== IST1 IST1 homolog, Sus scrofa [A0A286ZZ18] ==

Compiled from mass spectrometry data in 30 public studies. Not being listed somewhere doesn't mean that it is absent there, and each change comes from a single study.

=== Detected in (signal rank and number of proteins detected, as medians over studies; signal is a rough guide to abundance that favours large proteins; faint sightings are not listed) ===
* cecum | rank 760 of 3500 (1 study)
* pancreatic ductal organoids | rank 1200 of 8300 (1 study)
* sperm | rank 530 of 1700 (1 study)
* sperm | rank 560 of 1800 (1 study)
* longissimus dorsi muscle | rank 1000 of 5100 (1 study)
* lung | rank 990 of 4600 (1 study)
* distal colon | rank 880 of 3200 (1 study)
* lung lower lobe | rank 990 of 3200 (1 study)
* caudate nucleus | rank 1300 of 5100 (1 study)
* pancreas | rank 1400 of 6500 (2 studies, 1400 to 1500)
* heart left ventricle | rank 1100 of 3500 (1 study)
* airway leukocytes | rank 950 of 2400 (1 study)
* vocal fold | rank 770 of 1600 (1 study)
* lung upper lobe | rank 1100 of 2900 (1 study)
* granulosa cells | rank 1300 of 3700 (2 studies, 1000 to 1600)
* liver | rank 1600 of 5600 (1 study)
* lung | rank 1500 of 4200 (2 studies, 960 to 1900)
* duodenum | rank 1400 of 3500 (1 study)
* stomach pylorus | rank 1300 of 3000 (1 study)
* cerebral cortex | rank 1600 of 4600 (1 study)
* jejunum | rank 1400 of 3500 (1 study)
* fermented sausage (Sus scrofa with Lactococcus lactis) | rank 1100 of 1900 (1 study)
* left atrium | rank 1800 of 5200 (1 study)
* right atrium | rank 1900 of 5200 (1 study)
* right ventricle | rank 1900 of 5000 (1 study)
* pituitary gland | rank 2100 of 6400 (1 study)
* ileum | rank 1600 of 3300 (1 study)
* peripheral blood mononuclear cells | rank 1600 of 2800 (1 study)
* anterior pituitary cells | rank 2300 of 6400 (1 study)
* left ventricle | rank 2100 of 5000 (1 study)
* kidney | rank 1900 of 3300 (1 study)
* endometrium | rank 2600 of 5100 (1 study)
* skeletal muscle | rank 2100 of 3000 (1 study)

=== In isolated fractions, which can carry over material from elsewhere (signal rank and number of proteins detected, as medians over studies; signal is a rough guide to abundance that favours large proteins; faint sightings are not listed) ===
* seminal plasma, extracellular vesicles | rank 150 of 1500 (4 studies, 62 to 310)
* milk, extracellular vesicles | rank 66 of 280 (1 study)